## Rattus norvegicus Gdap1 Ganglioside-induced differentiation-associated protein 1

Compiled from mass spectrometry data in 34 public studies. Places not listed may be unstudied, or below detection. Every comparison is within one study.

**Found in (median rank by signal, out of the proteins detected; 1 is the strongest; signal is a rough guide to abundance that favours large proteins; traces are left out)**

* nucleus accumbens  #730 of 5900 (2 studies, 620 to 830)
* medial amygdala  #640 of 4500 (1 study)
* medial prefrontal cortex  #660 of 4500 (1 study)
* cerebellum molecular layer  #770 of 5100 (1 study)
* neocortex  #620 of 3300 (1 study)
* cerebellar white matter  #780 of 4900 (1 study)
* cerebral cortex  #720 of 3900 (1 study)
* hippocampus  #760 of 4400 (9 studies, middle half 550 to 870)
* cortical neurons  #840 of 3300 (2 studies, 620 to 1100)
* spinal dorsal horn  #610 of 1700 (1 study)
* INS-1E cells  #1200 of 6300 (2 studies, 1100 to 1400)
* spinal cord  #1300 of 6700 (2 studies, 1200 to 1400)
* cultured neuronal cells  #1300 of 6300 (1 study)
* brain  #1000 of 3300 (5 studies, 700 to 1600)
* trigeminal ganglion  #1300 of 4800 (1 study)
* INS-1 cells  #1400 of 5000 (1 study)
* neurointermediate lobe of pituitary  #1800 of 7400 (2 studies, 1700 to 1900)
* frontal cortex  #2300 of 5800 (2 studies, 1900 to 2700)

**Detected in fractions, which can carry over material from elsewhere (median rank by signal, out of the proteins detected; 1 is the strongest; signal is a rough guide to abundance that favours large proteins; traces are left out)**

* INS-1E cells, membranes  #580 of 9300 (1 study)
* INS-1E cells, nucleus  #610 of 9300 (1 study)
* hippocampus, synaptosomes  #310 of 2100 (1 study)
* hippocampus, synaptoneurosomes  #630 of 3800 (1 study)
* frontal cortex, synaptosomes  #2000 of 6700 (1 study)

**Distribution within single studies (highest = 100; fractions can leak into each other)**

* fractions of INS-1E cells: nucleus 100, membranes 66, whole 30, cytoplasm 1

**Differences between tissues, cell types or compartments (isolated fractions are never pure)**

* Rattus norvegicus | brain vs liver | quantified only in brain (n=3)
* Rattus norvegicus INS-1E cells | cytoplasm vs total lysate | 43x lower (n=3)
* Rattus norvegicus INS-1E cells | membrane fraction vs total lysate | 1.8x higher (n=3)
* Rattus norvegicus INS-1E cells | nucleus vs total lysate | 3x higher (n=3)